Sus scrofa S100A13, Protein S100-A13

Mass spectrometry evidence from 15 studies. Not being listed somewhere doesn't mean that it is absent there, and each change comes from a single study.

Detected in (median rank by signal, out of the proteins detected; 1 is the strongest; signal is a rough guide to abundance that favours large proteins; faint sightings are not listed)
- lung; #320 of 4600 (1 study)
- endometrium; #470 of 5100 (1 study)
- liver; #730 of 5600 (1 study)
- cecum; #780 of 3500 (1 study)
- fermented sausage (Sus scrofa with Lactococcus lactis); #590 of 1900 (1 study)
- proximal colon; #860 of 3500 (1 study)
- pancreas; #1600 of 6900 (1 study)
- lung lower lobe; #1100 of 3200 (1 study)
- heart left ventricle; #1200 of 3500 (1 study)
- cerebral cortex; #1500 of 4600 (1 study)
- caudate nucleus; #1600 of 5100 (1 study)
- lung upper lobe; #1300 of 2900 (1 study)
- pancreatic ductal organoids; #2300 of 8300 (1 study)
- airway leukocytes; #1300 of 2400 (1 study)
- skeletal muscle; #1600 of 3000 (1 study)
- heart; #1400 of 2400 (1 study)
- duodenum; #2100 of 3500 (1 study)
- stomach pylorus; #2000 of 3000 (1 study)
- jejunum; #2100 of 3500 (1 study)
- distal colon; #2200 of 3200 (1 study)
- lung; #2500 of 4200 (2 studies, 1300 to 3700)
- anterior pituitary cells; #4100 of 6400 (1 study)

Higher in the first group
- Duchenne muscular dystrophy model (DMD exon 52 deletion) vs wild type, in skeletal muscle (tibialis cranialis) of 3.5-month-old pigs: 4.8-fold (n=3)